## sn-1-specific diacylglycerol lipase ABHD11 (Dmel\CG2059) in Drosophila melanogaster

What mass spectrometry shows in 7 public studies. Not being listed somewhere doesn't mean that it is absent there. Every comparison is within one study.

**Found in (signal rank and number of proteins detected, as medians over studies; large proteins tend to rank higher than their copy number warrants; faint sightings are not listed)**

flight muscle; #1400 of 2200 (1 study)
head; #2100 of 5100 (2 studies, 1800 to 2500)
testis; #3000 of 5700 (1 study)
larva; #3200 of 5100 (2 studies, 2800 to 3600)
prepupa; #4300 of 6900 (1 study)

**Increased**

P. entomophila infection (16 h) vs uninfected, in dissected guts of adult female Drosophila melanogaster: 1.7x (n=5)